Title: Rat NR8383 macrophages treated with 5 µg/ml Poly(I:C) versus untreated cells

Poly(I:C) is a synthetic double-stranded RNA that mimics viral RNA and activates Toll-like receptor 3, triggering type I interferon and inflammatory signalling. Rat NR8383 alveolar macrophages were exposed to 5 µg/ml Poly(I:C) for 24 h in serum-free medium and compared with unstimulated cells by whole-cell label-free proteomics.

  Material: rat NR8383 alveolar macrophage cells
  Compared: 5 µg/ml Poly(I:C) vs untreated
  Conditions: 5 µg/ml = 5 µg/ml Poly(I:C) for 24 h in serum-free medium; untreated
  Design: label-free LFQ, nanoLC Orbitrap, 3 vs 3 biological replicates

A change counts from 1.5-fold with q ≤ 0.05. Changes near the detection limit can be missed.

Of 1261 proteins compared, 4 were higher and none lower in “5 µg/ml” than in “untreated”.

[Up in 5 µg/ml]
  Mx1  110×, 3/3 agree
  Oasl  22×, 3/3 agree
  Gbp2  5.5×, 3/3 agree
  Gch1  5.1×, 3/3 agree

The proteins that rise are interferon-stimulated genes: Mx1 and Oasl are classic antiviral effectors, Gbp2 is an interferon-induced GTPase, and GTP cyclohydrolase 1 is induced by interferons and inflammation. The rise in these proteins is already about as large at this lowest dose as at higher doses.